## Gallus gallus IPO5, Importin 5 [A0A8V0XP15]

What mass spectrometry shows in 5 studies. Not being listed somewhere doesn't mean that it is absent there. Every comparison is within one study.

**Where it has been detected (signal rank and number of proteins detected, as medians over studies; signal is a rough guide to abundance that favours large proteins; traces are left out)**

* DT40 cells | rank 140 of 4100 (1 study)
* brain | rank 280 of 6300 (1 study)
* liver | rank 780 of 5300 (1 study)
* embryonic fibroblasts | rank 600 of 2300 (1 study)

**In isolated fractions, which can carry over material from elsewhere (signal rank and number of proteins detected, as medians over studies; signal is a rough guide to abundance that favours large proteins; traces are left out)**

* cultured cells, chromosome scaffold | rank 58 of 300 (1 study)
* DT40 cells, chromatin | rank 1500 of 5700 (1 study)